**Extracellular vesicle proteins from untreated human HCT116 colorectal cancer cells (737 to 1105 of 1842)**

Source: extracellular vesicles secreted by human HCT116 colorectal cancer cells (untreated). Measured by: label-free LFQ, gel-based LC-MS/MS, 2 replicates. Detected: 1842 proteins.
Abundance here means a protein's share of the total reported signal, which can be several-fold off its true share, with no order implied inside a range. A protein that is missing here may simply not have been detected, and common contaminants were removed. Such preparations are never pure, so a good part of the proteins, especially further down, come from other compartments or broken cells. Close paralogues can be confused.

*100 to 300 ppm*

| gene | name |
| --- | --- |
| ABCC1 | Multidrug resistance-associated protein 1 |
| ACACA | Acetyl-CoA carboxylase 1 |
| ACSL4 | Long-chain-fatty-acid--CoA ligase 4 |
| AHSA1 | Activator of 90 kDa heat shock protein ATPase homolog 1 |
| AK1/AK5 | Adenylate kinase isoenzyme 1 |
| AKR1B1 | Aldo-keto reductase family 1 member B1 |
| AKR7A2 | Aflatoxin B1 aldehyde reductase member 2 |
| ALDH9A1 | 4-trimethylaminobutyraldehyde dehydrogenase |
| AP1G1 | AP-1 complex subunit gamma-1 |
| APEH | Acylamino-acid-releasing enzyme |
| APLP2 | Amyloid beta precursor like protein 2 |
| ATP6AP2 | Renin receptor |
| ATP6V1B2 | V-type proton ATPase subunit B, brain isoform |
| CANX/CLGN | Calnexin |
| CAPZA2 | F-actin-capping protein subunit alpha-2 |
| CD276 | CD276 antigen |
| CD46 | Membrane cofactor protein |
| CEP55 | Centrosomal protein of 55 kDa |
| CLDN4 | Claudin-4 |
| COPS4 | COP9 signalosome complex subunit 4 |
| COTL1 | Coactosin-like protein |
| CPNE1 | Copine-1 |
| CRLF1 | Cytokine receptor-like factor 1 |
| CRLF3 | Cytokine receptor-like factor 3 |
| CS | Citrate synthase, mitochondrial |
| CSNK2B | Casein kinase II subunit beta |
| CTSB | Cathepsin B |
| CUL1 | Cullin-1 |
| CUL3 | Cullin-3 |
| CUL4B | Cullin-4B |
| DBN1 | Drebrin |
| DCXR | L-xylulose reductase |
| DDX42 | ATP-dependent RNA helicase DDX42 |
| DIAPH1 | Protein diaphanous homolog 1 |
| DNAJB1 | DnaJ homolog subfamily B member 1 |
| ECPAS | Proteasome adapter and scaffold protein ECM29 |
| EIF5B | Eukaryotic translation initiation factor 5B |
| ERP44 | Endoplasmic reticulum resident protein 44 |
| ETF1 | Eukaryotic peptide chain release factor subunit 1 |
| FARSA | Phenylalanine--tRNA ligase alpha subunit |
| FAS | Tumor necrosis factor receptor superfamily member 6 |
| FBL | rRNA 2'-O-methyltransferase fibrillarin |
| FBXO2 | F-box only protein 2 |
| FEN1 | Flap endonuclease 1 |
| GGH | Gamma-glutamyl hydrolase |
| GIPC1 | PDZ domain-containing protein GIPC1 |
| GJC1 | Gap junction gamma-1 protein |
| HARS1 | Histidine--tRNA ligase, cytoplasmic |
| HEATR1 | HEAT repeat-containing protein 1 |
| HNRNPR | Heterogeneous nuclear ribonucleoprotein R |
| IFIT2 | Interferon-induced protein with tetratricopeptide repeats 2 |
| IPO4 | Importin-4 |
| LLGL2 | LLGL scribble cell polarity complex component 2 |
| LRRC59 | Leucine-rich repeat-containing protein 59 |
| LRRC8A | Volume-regulated anion channel subunit LRRC8A |
| MAPK1/MAPK4 | Mitogen-activated protein kinase 1 |
| MVB12A | Multivesicular body subunit 12A |
| NCSTN | Nicastrin |
| NECTIN2 | Nectin-2 |
| NOP2 | 28S rRNA (cytosine(4447)-C(5))-methyltransferase |
| NOP58 | Nucleolar protein 58 |
| OASL | 2'-5'-oligoadenylate synthase-like protein |
| PAM | Peptidyl-glycine alpha-amidating monooxygenase |
| PCDHAC2 | Protocadherin alpha-C2 |
| PFAS | Phosphoribosylformylglycinamidine synthase |
| PLAT | Tissue-type plasminogen activator |
| PPID | Peptidyl-prolyl cis-trans isomerase D |
| PPP2CA | Serine/threonine-protein phosphatase 2A catalytic subunit alpha isoform |
| PSMC3 | 26S proteasome regulatory subunit 6A |
| RAB21 | Ras-related protein Rab-21 |
| RAB2A | Ras-related protein Rab-2A |
| RAD23B | UV excision repair protein RAD23 homolog B |
| RANGAP1 | Ran GTPase-activating protein 1 |
| RBMX | RNA-binding motif protein, X chromosome |
| ROCK2 | Rho-associated protein kinase 2 |
| RTN4 | Reticulon-4 |
| SBDS | Ribosome maturation protein SBDS |
| SDC1 | Syndecan-1 |
| SEC23B | Protein transport protein Sec23B |
| SEC24C | Protein transport protein Sec24C |
| SEPTIN11 | Septin-11 |
| SF3A1 | Splicing factor 3A subunit 1 |
| SF3B2 | Splicing factor 3B subunit 2 |
| SHMT1 | Serine hydroxymethyltransferase, cytosolic |
| SMC1A | Structural maintenance of chromosomes protein 1A |
| SMS | Spermine synthase |
| SNRPA | U1 small nuclear ribonucleoprotein A |
| SRM | Spermidine synthase |
| SRP68 | Signal recognition particle subunit SRP68 |
| SRSF6 | Serine/arginine-rich splicing factor 6 |
| SRSF7 | Serine/arginine-rich splicing factor 7 |
| SRSF9 | Serine/arginine-rich splicing factor 9 |
| STAMBP | STAM-binding protein |
| SYNGR2 | Synaptogyrin-2 |
| SYT1/SYT5 | Synaptotagmin-1 |
| TBCD | Tubulin-specific chaperone D |
| TFG | Protein TFG |
| TM9SF1 | Transmembrane 9 superfamily member 1 |
| TNFRSF6B | Tumor necrosis factor receptor superfamily member 6B |
| TNPO3 | Transportin-3 |
| TRIM72 | Tripartite motif-containing protein 72 |
| UBE2M | NEDD8-conjugating enzyme Ubc12 |
| UBE2N | Ubiquitin-conjugating enzyme E2 N |
| USP14 | Ubiquitin carboxyl-terminal hydrolase 14 |
| VASP | Vasodilator-stimulated phosphoprotein |
| VPS37B | Vacuolar protein sorting-associated protein 37B |
| WARS1 | Tryptophan--tRNA ligase, cytoplasmic |

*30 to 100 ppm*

| symbol | description |
| --- | --- |
| AASDHPPT | L-aminoadipate-semialdehyde dehydrogenase-phosphopantetheinyl transferase |
| ABCF1 | ATP-binding cassette sub-family F member 1 |
| ACAT2 | Acetyl-CoA acetyltransferase, cytosolic |
| ADAM15 | Disintegrin and metalloproteinase domain-containing protein 15 |
| ADAR | Double-stranded RNA-specific adenosine deaminase |
| AHCYL1 | S-adenosylhomocysteine hydrolase-like protein 1 |
| AIMP1 | Aminoacyl tRNA synthase complex-interacting multifunctional protein 1 |
| AIMP2 | Aminoacyl tRNA synthase complex-interacting multifunctional protein 2 |
| AIP | AH receptor-interacting protein |
| AK2 | Adenylate kinase 2, mitochondrial |
| ANAPC7 | Anaphase-promoting complex subunit 7 |
| ANO6 | Anoctamin-6 |
| ANP32B | Acidic leucine-rich nuclear phosphoprotein 32 family member B |
| AP1M1 | AP-1 complex subunit mu-1 |
| AP1M2 | AP-1 complex subunit mu-2 |
| APEX1 | DNA repair nuclease/redox regulator APEX1 |
| API5 | Apoptosis inhibitor 5 |
| APOBEC3C | DNA dC->dU-editing enzyme APOBEC-3C |
| ARF4 | ADP-ribosylation factor 4 |
| ARF6 | ADP-ribosylation factor 6 |
| ARHGAP29 | Rho GTPase-activating protein 29 |
| ARHGEF1 | Rho guanine nucleotide exchange factor 1 |
| ARL6IP1 | ADP-ribosylation factor-like protein 6-interacting protein 1 |
| ATP2A2/ATP2A3 | Sarcoplasmic/endoplasmic reticulum calcium ATPase 2 |
| ATP6V0A1 | V-type proton ATPase 116 kDa subunit a 1 |
| ATP6V0D1 | V-type proton ATPase subunit d 1 |
| ATP6V1E1/ATP6V1E2 | V-type proton ATPase subunit E 1 |
| ATXN10 | Ataxin-10 |
| BAIAP2 | BAR/IMD domain-containing adapter protein 2 |
| BCAP31 | B-cell receptor-associated protein 31 |
| BCCIP | BRCA2 and CDKN1A-interacting protein |
| BPNT1 | 3'(2'),5'-bisphosphate nucleotidase 1 |
| BZW1 | eIF5-mimic protein 2 |
| CA2 | Carbonic anhydrase 2 |
| CALR | Calreticulin |
| CAMK2D | Calcium/calmodulin-dependent protein kinase type II subunit delta |
| CAPG | Macrophage-capping protein |
| CAPN1 | Calpain-1 catalytic subunit |
| CAPNS1/CAPNS2 | Calpain small subunit 1 |
| CARM1 | Histone-arginine methyltransferase CARM1 |
| CASK | Peripheral plasma membrane protein CASK |
| CBX3 | Chromobox protein homolog 3 |
| CCAR2 | Cell cycle and apoptosis regulator protein 2 |
| CCN1 | CCN family member 1 |
| CDC37 | Hsp90 co-chaperone Cdc37 |
| CHMP6 | Charged multivesicular body protein 6 |
| CHUK | Inhibitor of nuclear factor kappa-B kinase subunit alpha |
| CIB1 | Calcium and integrin-binding protein 1 |
| CILP2 | Cartilage intermediate layer protein 2 |
| CLDND1 | Claudin domain-containing protein 1 |
| CLTA | Clathrin light chain A |
| CNDP2 | Cytosolic non-specific dipeptidase |
| COLGALT1 | Procollagen galactosyltransferase 1 |
| COPE | Coatomer subunit epsilon |
| COPS3 | COP9 signalosome complex subunit 3 |
| COPS5 | COP9 signalosome complex subunit 5 |
| COPS6 | COP9 signalosome complex subunit 6 |
| CPNE8/CPNE5 | Copine-8 |
| CPOX | Oxygen-dependent coproporphyrinogen-III oxidase, mitochondrial |
| CPSF1 | Cleavage and polyadenylation specificity factor subunit 1 |
| CRABP2 | Cellular retinoic acid-binding protein 2 |
| CSDE1 | Cold shock domain-containing protein E1 |
| CSNK1G3 | Casein kinase I isoform gamma-3 |
| CSPG4 | Chondroitin sulfate proteoglycan 4 |
| CTBP2 | C-terminal-binding protein 2 |
| CUL2 | Cullin-2 |
| DCBLD2 | Discoidin, CUB and LCCL domain-containing protein 2 |
| DDT/DDTL | D-dopachrome decarboxylase |
| DKC1 | H/ACA ribonucleoprotein complex subunit DKC1 |
| DLG1 | Disks large homolog 1 |
| DNAJC7 | DnaJ homolog subfamily C member 7 |
| DNM1L | Dynamin-1-like protein |
| DNMT1 | DNA (cytosine-5)-methyltransferase 1 |
| DOCK7 | Dedicator of cytokinesis protein 7 |
| DPP3 | Dipeptidyl peptidase 3 |
| DRG1 | Developmentally-regulated GTP-binding protein 1 |
| DYNLL2 | Dynein light chain 2, cytoplasmic |
| ECE1 | Endothelin-converting enzyme 1 |
| EEF1B2 | Elongation factor 1-beta |
| EEF1E1 | Eukaryotic translation elongation factor 1 epsilon-1 |
| EGFL7 | Epidermal growth factor-like protein 7 |
| EHD2 | EH domain-containing protein 2 |
| EIF3H | Eukaryotic translation initiation factor 3 subunit H |
| EIF3M | Eukaryotic translation initiation factor 3 subunit M |
| EIF4A2 | Eukaryotic initiation factor 4A-II |
| EIF4E/EIF4E1B | Eukaryotic translation initiation factor 4E |
| ELP1 | Elongator complex protein 1 |
| EPS8L2 | Epidermal growth factor receptor kinase substrate 8-like protein 2 |
| ERP29 | Endoplasmic reticulum resident protein 29 |
| ESYT1 | Extended synaptotagmin-1 |
| EWSR1 | RNA-binding protein EWS |
| FRAS1 | Extracellular matrix organizing protein FRAS1 |
| FUBP1 | Far upstream element-binding protein 1 |
| FUS | RNA-binding protein FUS |
| FXR1 | RNA-binding protein FXR1 |
| G3BP1 | Ras GTPase-activating protein-binding protein 1 |
| GAA | Lysosomal alpha-glucosidase |
| GALE | UDP-glucose 4-epimerase |
| GDI1 | Rab GDP dissociation inhibitor alpha |
| GEMIN5 | Gem-associated protein 5 |
| GFUS | GDP-L-fucose synthase |
| GOLGA7 | Golgin subfamily A member 7 |
| GPS1 | COP9 signalosome complex subunit 1 |
| GRHPR | Glyoxylate reductase/hydroxypyruvate reductase |
| HAT1 | Histone acetyltransferase type B catalytic subunit |
| HDAC2 | Histone deacetylase 2 |
| HDLBP | Vigilin |
| HMGCS1 | Hydroxymethylglutaryl-CoA synthase, cytoplasmic |
| HNRNPAB | Heterogeneous nuclear ribonucleoprotein A/B |
| HNRNPUL1 | Heterogeneous nuclear ribonucleoprotein U-like protein 1 |
| HSD17B4 | Peroxisomal multifunctional enzyme type 2 |
| HSPA4L | Heat shock 70 kDa protein 4L |
| IFI30 | Gamma-interferon-inducible lysosomal thiol reductase |
| IFIT1 | Antiviral innate immune response effector IFIT1 |
| IFIT3 | Interferon-induced protein with tetratricopeptide repeats 3 |
| ITCH | E3 ubiquitin-protein ligase Itchy homolog |
| KPNA4 | Importin subunit alpha-3 |
| LAMB3 | Laminin subunit beta-3 |
| LAP3 | Cytosol aminopeptidase |
| LRRC57 | Leucine-rich repeat-containing protein 57 |
| LUC7L2 | Putative RNA-binding protein Luc7-like 2 |
| LYAR | Cell growth-regulating nucleolar protein |
| MACF1 | Microtubule-actin cross-linking factor 1, isoforms 1/2/3/4/5 |
| MAP2K1 | Dual specificity mitogen-activated protein kinase kinase 1 |
| MAP4K4 | Mitogen-activated protein kinase kinase kinase kinase 4 |
| MAPRE1 | Microtubule-associated protein RP/EB family member 1 |
| MARCKS | Myristoylated alanine-rich C-kinase substrate |
| MARCKSL1 | MARCKS-related protein |
| MATR3 | Matrin-3 |
| ME1/ME3 | NADP-dependent malic enzyme |
| MMS19 | MMS19 nucleotide excision repair protein homolog |
| MOB4 | MOB-like protein phocein |
| MVD | Diphosphomevalonate decarboxylase |
| MYBBP1A | Myb-binding protein 1A |
| MYG1 | MYG1 exonuclease |
| MYH10 | Myosin-10 |
| MYO18A | Unconventional myosin-XVIIIa |
| NAA50 | N-alpha-acetyltransferase 50 |
| NACA | Nascent polypeptide-associated complex subunit alpha |
| NANS | N-acetylneuraminate-9-phosphate synthase |
| NAPA | Alpha-soluble NSF attachment protein |
| NCBP1 | Nuclear cap-binding protein subunit 1 |
| NDRG3 | Protein NDRG3 |
| NIT2 | Omega-amidase NIT2 |
| NLRP2 | NACHT, LRR and PYD domains-containing protein 2 |
| NME1 | Nucleoside diphosphate kinase A |
| NMT1/NMT2 | Glycylpeptide N-tetradecanoyltransferase 1 |
| NPLOC4 | Nuclear protein localization protein 4 homolog |
| NUDCD1 | NudC domain-containing protein 1 |
| NUDT5 | ADP-sugar pyrophosphatase |
| OCLN | Occludin |
| PACSIN2 | Protein kinase C and casein kinase substrate in neurons protein 2 |
| PACSIN3 | Protein kinase C and casein kinase substrate in neurons protein 3 |
| PAFAH1B1 | Platelet-activating factor acetylhydrolase IB subunit beta |
| PAK2 | Serine/threonine-protein kinase PAK 2 |
| PDCD10 | Programmed cell death protein 10 |
| PDLIM5 | PDZ and LIM domain protein 5 |
| PFDN5 | Prefoldin subunit 5 |
| PFKL | ATP-dependent 6-phosphofructokinase, liver type |
| PFKM | ATP-dependent 6-phosphofructokinase, muscle type |
| PGLS | 6-phosphogluconolactonase |
| PGM2 | Phosphopentomutase |
| PKP3 | Plakophilin-3 |
| PLAU | Urokinase-type plasminogen activator |
| PLCD3 | 1-phosphatidylinositol 4,5-bisphosphate phosphodiesterase delta-3 |
| PLXNA1 | Plexin-A1 |
| POLR2A | DNA-directed RNA polymerase II subunit RPB1 |
| PPME1 | Protein phosphatase methylesterase 1 |
| PPP2R2A/PPP2R2C/PPP2R2B | Serine/threonine-protein phosphatase 2A 55 kDa regulatory subunit B alpha isoform |
| PRDX5 | Peroxiredoxin-5, mitochondrial |
| PRKAR1A | cAMP-dependent protein kinase type I-alpha regulatory subunit |
| PROCR | Endothelial protein C receptor |
| PRPF4 | U4/U6 small nuclear ribonucleoprotein Prp4 |
| PSMB1 | Proteasome subunit beta type-1 |
| PSMB7 | Proteasome subunit beta type-7 |
| PSMD4 | 26S proteasome non-ATPase regulatory subunit 4 |
| PSMG1 | Proteasome assembly chaperone 1 |
| PSMG2 | Proteasome assembly chaperone 2 |
| PTP4A2 | Protein tyrosine phosphatase type IVA 2 |
| PTPN11 | Tyrosine-protein phosphatase non-receptor type 11 |
| PTPRA | Receptor-type tyrosine-protein phosphatase alpha |
| QSOX2 | Sulfhydryl oxidase 2 |
| RAB23 | Ras-related protein Rab-23 |
| RAC2 | Ras-related C3 botulinum toxin substrate 2 |
| RANBP1 | Ran-specific GTPase-activating protein |
| RBBP4 | Histone-binding protein RBBP4 |
| RBBP7 | Histone-binding protein RBBP7 |
| RHOG | Rho-related GTP-binding protein RhoG |
| RNPEP | Aminopeptidase B |
| RPF2 | Ribosome production factor 2 homolog |
| RPL21 | Large ribosomal subunit protein eL21 |
| RPL36 | Large ribosomal subunit protein eL36 |
| RPN1 | Dolichyl-diphosphooligosaccharide--protein glycosyltransferase subunit 1 |
| RTCB | RNA-splicing ligase RtcB homolog |
| S100A11 | Protein S100-A11 |
| S100A16 | Protein S100-A16 |
| SAE1 | SUMO-activating enzyme subunit 1 |
| SARNP | SAP domain-containing ribonucleoprotein |
| SCAMP3 | Secretory carrier-associated membrane protein 3 |
| SCARB2 | Lysosome membrane protein 2 |
| SEMA3A | Semaphorin-3A |
| SEPTIN10 | Septin-10 |
| SERPINB6 | Serpin B6 |
| SERPINB9 | Serpin B9 |
| SF3A3 | Splicing factor 3A subunit 3 |
| SGTA | Small glutamine-rich tetratricopeptide repeat-containing protein alpha |
| SHMT2 | Serine hydroxymethyltransferase, mitochondrial |
| SLC12A2/SLC12A1 | Solute carrier family 12 member 2 |
| SLC19A1 | Reduced folate transporter |
| SLC25A5/SLC25A31 | ADP/ATP translocase 2 |
| SLC38A1 | Sodium-coupled neutral amino acid symporter 1 |
| SLC39A10 | Zinc transporter ZIP10 |
| SMARCA5 | SWI/SNF-related matrix-associated actin-dependent regulator of chromatin subfamily A member 5 |
| SMC3 | Structural maintenance of chromosomes protein 3 |
| SMC4 | Structural maintenance of chromosomes protein 4 |
| SMPDL3B | Acid sphingomyelinase-like phosphodiesterase 3b |
| SMURF2 | E3 ubiquitin-protein ligase SMURF2 |
| SNAP23 | Synaptosomal-associated protein 23 |
| SNX2 | Sorting nexin-2 |
| SPINT2 | Kunitz-type protease inhibitor 2 |
| SRGAP2/SRGAP2C | SLIT-ROBO Rho GTPase-activating protein 2 |
| SRPX | Sushi repeat-containing protein SRPX |
| STMN1 | Stathmin |
| STUB1 | E3 ubiquitin-protein ligase CHIP |
| STX3 | Syntaxin-3 |
| STX7 | Syntaxin-7 |
| STXBP1 | Syntaxin-binding protein 1 |
| STXBP3 | Syntaxin-binding protein 3 |
| TAOK1 | Serine/threonine-protein kinase TAO1 |
| TBCA | Tubulin-specific chaperone A |
| TBCB | Tubulin-folding cofactor B |
| TBK1/IKBKE | Serine/threonine-protein kinase TBK1 |
| TIAL1 | Nucleolysin TIAR |
| TKFC | Triokinase/FMN cyclase |
| TM9SF2 | Transmembrane 9 superfamily member 2 |
| TMEM30A | Cell cycle control protein 50A |
| TNIK | TRAF2 and NCK-interacting protein kinase |
| TPR | Nucleoprotein TPR |
| TRAP1 | Heat shock protein 75 kDa, mitochondrial |
| TRIM23 | E3 ubiquitin-protein ligase TRIM23 |
| TTYH3 | Protein tweety homolog 3 |
| TUBA1C | Tubulin alpha-1C chain |
| TUBA4A | Tubulin alpha-4A chain |
| TUBB2B | Tubulin beta-2B chain |
| TUBB6 | Tubulin beta-6 chain |
| TUBG1/TUBG2 | Tubulin gamma-1 chain |
| UBA2 | SUMO-activating enzyme subunit 2 |
| UBA6 | Ubiquitin-like modifier-activating enzyme 6 |
| UBE2L3 | Ubiquitin-conjugating enzyme E2 L3 |
| UBE2O | (E3-independent) E2 ubiquitin-conjugating enzyme |
| UBE2Z | Ubiquitin-conjugating enzyme E2 Z |
| UCHL5 | Ubiquitin carboxyl-terminal hydrolase isozyme L5 |
| VANGL1 | Vang-like protein 1 |
| VPS26A | Vacuolar protein sorting-associated protein 26A |
| WDR18 | WD repeat-containing protein 18 |
| WDR5 | WD repeat-containing protein 5 |
| WDR77 | Methylosome protein WDR77 |
| WDR82 | WD repeat-containing protein 82 |
| XPNPEP1 | Xaa-Pro aminopeptidase 1 |
| XPO5 | Exportin-5 |
| XPO7 | Exportin-7 |
| ZDHHC20 | Palmitoyltransferase ZDHHC20 |